XRN3 5'-3' exoribonuclease 3, Arabidopsis thaliana

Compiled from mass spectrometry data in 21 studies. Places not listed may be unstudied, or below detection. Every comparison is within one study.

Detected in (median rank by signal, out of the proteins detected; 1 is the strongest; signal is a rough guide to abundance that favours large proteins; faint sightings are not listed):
- mature pollen: rank 1200 of 3700 (1 study)
- root: rank 1600 of 6600 (5 studies, 1300 to 4400)
- seed: rank 2100 of 7800 (1 study)
- shoot: rank 2500 of 4100 (2 studies, 1900 to 3000)
- cell suspension culture: rank 2800 of 4800 (1 study)
- leaf: rank 2800 of 4300 (1 study)
- seedling: rank 2800 of 4300 (3 studies, 2600 to 3100)
- whole plant: rank 5300 of 8400 (2 studies, 4000 to 6500)

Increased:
- phosphate vs phosphate-starved, in Arabidopsis thaliana suspension cell cultures: 1.6-fold (n=4)
- phosphate vs phosphite, in Arabidopsis thaliana suspension cell cultures: 1.8-fold (n=4)
- 72 h white light vs 0 h (etiolated), in whole seedlings of Arabidopsis thaliana Col-0 grown 3 days in the dark: 1.8-fold (n=3)

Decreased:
- pNHP1 line vs wild type, in leaves of 28-day-old Arabidopsis thaliana plants: 1.6-fold (n=3)

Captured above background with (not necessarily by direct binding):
- GBPL3-TurboID-3HA pull-down vs wild-type control pull-down, in streptavidin pull-downs from biotin-treated 7-day-old Arabidopsis thaliana seedlings: quantified only in GBPL3 bait (n=2)
- GFP-AGO1 pull-down vs Col-0 (no GFP) control pull-down, both after 1 h at 37°C, in anti-GFP pull-downs from Arabidopsis thaliana seedlings: quantified only in GFP-AGO1 bait (n=4)
- ACINUS-TurboID vs TurboID-YFP control, in streptavidin pull-downs from 10-day-old Arabidopsis thaliana seedlings: 6.7-fold (n=3)
- PININ-TurboID vs TurboID-YFP control, in streptavidin pull-downs from 10-day-old Arabidopsis thaliana seedlings: 5.2-fold (n=3)
- SR45-TurboID vs TurboID-YFP control, in streptavidin pull-downs from 10-day-old Arabidopsis thaliana seedlings: 18-fold (n=3)
- RSB-TurboID pull-down vs YFP-TurboID control, in streptavidin pull-downs from biotin-treated Arabidopsis thaliana seedlings expressing TurboID fusions: 3.1-fold (n=3)